## Mitochondrial 2-oxoglutarate/malate carrier protein (misc-1) in Caenorhabditis elegans [P90992]

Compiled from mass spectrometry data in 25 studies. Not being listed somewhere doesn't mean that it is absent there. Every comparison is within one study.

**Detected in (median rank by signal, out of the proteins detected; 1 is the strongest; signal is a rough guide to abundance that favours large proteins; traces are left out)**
young adult	no. 720 of 5200 (2 studies, 720 to 730)
whole animal	no. 970 of 5000 (3 studies, 880 to 1300)
whole body	no. 1200 of 5200 (6 studies, 1000 to 1400)
L4 larva	no. 1100 of 3800 (2 studies, 1000 to 1200)
larva	no. 1100 of 3300 (1 study)
intestine	no. 910 of 2100 (1 study)
dauer larva	no. 1200 of 3100 (1 study)
whole organism	no. 1600 of 4100 (6 studies, 710 to 2700)
gravid adult	no. 1600 of 3400 (1 study)
adult worm	no. 1300 of 2100 (1 study)
gonad	no. 1500 of 2500 (1 study)

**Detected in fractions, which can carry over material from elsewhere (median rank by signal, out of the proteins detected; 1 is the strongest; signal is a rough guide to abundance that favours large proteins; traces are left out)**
whole animal, insoluble fraction	no. 540 of 3900 (1 study)
whole animal, polysomes	no. 560 of 2900 (1 study)
whole-animal lysate, insoluble fraction	no. 550 of 2700 (1 study)
L4 larva, mitochondria	no. 1100 of 5900 (1 study)

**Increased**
daf-2(e1370) vs wild type, both at day 15 of adulthood, in whole adult C. elegans worms: 1.7x (n=4)

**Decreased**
added Sip1 vs no added chaperone, in soluble fraction of lysate from non-synchronized hsp-17 deletion Caenorhabditis elegans heated at 37 °C: 1.8x (n=4)
day 5 vs day 1 of adulthood, wild type, in whole adult C. elegans worms: 1.6x (n=4)
day 15 vs day 1 of adulthood, wild type, in whole adult C. elegans worms: 1.9x (n=4)
vhl-1(ok161) mutant vs wild type, in young adult Caenorhabditis elegans worms: 1.6x (n=3)

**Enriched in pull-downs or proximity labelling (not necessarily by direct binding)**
anti-Lys48-linked polyubiquitin IP vs anti-FLAG control IP, in immunoprecipitates from wild-type Caenorhabditis elegans at day 5 of adulthood: quantified only in K48 polyUb IP (n=3)
ATG-18::GFP pull-down in wild-type vs N2 without GFP, in anti-GFP pull-downs from adult Caenorhabditis elegans: quantified only in ATG-18 wild-type (n=3)

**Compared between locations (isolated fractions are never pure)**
gonad vs intestine, single-worm tissue, in Caenorhabditis elegans: 3.8x lower (n=6)
gonad vs intestine, tissue pooled from five worms, in Caenorhabditis elegans: 3.5x lower (n=4)
gonad vs intestine, in Caenorhabditis elegans: 6.4x lower (n=3)